Xanthosine 5'-phosphate

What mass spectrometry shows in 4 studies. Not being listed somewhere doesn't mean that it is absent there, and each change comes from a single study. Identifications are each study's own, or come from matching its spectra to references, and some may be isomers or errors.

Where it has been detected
• keratinocytes (Homo sapiens): 1 study
• sputum (Homo sapiens): 1 study
• NIH-3T3 cells (Mus musculus): 1 study
• stress erythroid progenitors (Mus musculus): 1 study